Mevalolactone

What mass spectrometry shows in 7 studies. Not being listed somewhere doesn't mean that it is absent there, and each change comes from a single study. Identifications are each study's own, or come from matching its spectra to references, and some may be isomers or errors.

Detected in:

- feces (Homo sapiens); 2 studies
- cultured cells (Fusobacterium nucleatum); 1 study
- blood (Homo sapiens); 1 study
- blood plasma (Homo sapiens); 1 study
- amniotic fluid (Homo sapiens); 1 study
- liver (Mus musculus); 1 study
- cultured cells (Porphyromonas gingivalis); 1 study